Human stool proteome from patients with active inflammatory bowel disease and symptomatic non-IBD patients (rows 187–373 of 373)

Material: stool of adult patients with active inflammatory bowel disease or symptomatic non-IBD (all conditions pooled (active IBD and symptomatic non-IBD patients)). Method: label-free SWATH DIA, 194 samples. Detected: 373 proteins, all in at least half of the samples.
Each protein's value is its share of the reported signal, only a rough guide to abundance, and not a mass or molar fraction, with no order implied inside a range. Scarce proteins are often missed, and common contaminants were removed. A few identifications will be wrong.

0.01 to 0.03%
- A2M
- ACTN2
- ADA
- AGA
- ALDH1L1
- ALDOA
- ANXA1
- ANXA11
- ANXA4
- ANXA6
- APOA1
- APP
- BLMH
- BST1
- CA2
- CALM1/CALM2/CALM3
- CAPNS1
- CBLIF
- CD63
- CEL
- CLCA4
- COPG2
- CPA5
- CPNE3
- CPOX
- CPQ
- CTSD
- CTSH
- CTSS
- DLST
- DNAH11
- EEF1A1/EEF1A1P5
- ELANE
- ENO1
- ENPP2
- ENPP4
- EPDR1
- EPX
- EZR
- FAHD1
- GDPD3
- GMDS
- GPI
- GRN
- GUSB
- HSP90B1
- IGHV3-35
- IGHV3-38
- IGHV3-49
- IGHV4-28
- IGHV4-4
- IGHV5-51
- IGKV1-17
- IGKV3-7
- IGKV3D-15
- IGLL1
- IGLV1-47
- IGLV2-11/IGLV2-8
- IGLV3-19
- IGLV7-46
- KIF5C
- LAP3
- LCT
- MUC13
- MUC3A/MUC3B
- MUCL1
- MYBPC2
- MYH2
- MYH4
- MYL6B
- NCSTN
- NME2
- NPM1
- PEPD
- PI3
- PLB1
- PLBD1
- PLEC
- PPIA
- PRH1
- PYGB/PYGM
- RETN
- RNASE3
- RPS9
- S100A12
- S100P
- SERPING1
- SLC25A3
- SLC25A4
- SLC25A5/SLC25A4/SLC25A6
- SLC44A4
- SMPDL3A
- SOD2
- SPTAN1
- SPTBN1
- SYNE1
- TKT
- TMTC1
- TNNC2
- TNNI2
- TNNT1
- TPD52L1
- TPI1
- TPM1
- TPM2
- UST
- WDR19

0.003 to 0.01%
- ALDH3A2
- ALPL
- ATP1B1
- ATRN
- CAB39
- CAPN1
- CAT
- CD9
- CDH17
- CEACAM8
- CLDN3
- CP
- CPS1
- CTBS
- CTSC
- CYCS
- DLD
- DNASE1
- EFCAB6
- ENPEP
- ENPP3
- FHL3
- FOLH1
- FUCA1
- GAA
- GGH
- GOT1
- GPX3
- GSN
- GSR
- HEXB
- HLA-DRA
- HMCN2
- HMGCS2
- HSP90AA1/HSP90AB1
- HSPA5
- IGHV2-70D
- IGHV3-15
- IGHV3-43D
- IGHV5-10-1
- IGKV1D-33/IGKV1-33
- IGLV3-21
- IGLV3-25/IGLV3-27
- LAMC2
- LDHA
- MAN2B1
- MAP4K4
- MGAM2
- MUC1
- MYH6
- NHLRC3
- P4HB
- PCDHGC3
- PDCD6IP
- PGK1
- PKM
- PLSCR1
- PRSS3P2
- PRSS8
- PSCA
- PSMA7
- PYGM
- QSOX1
- RAB11A/RAB11B
- RNASE2
- RNASET2
- RTN4
- SGSH
- SLC3A1
- SQOR
- SRI
- SRL
- SYPL2
- TF
- TUBA1B
- TXN
- VDAC2
- WFDC2
- ZZEF1

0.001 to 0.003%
- JUP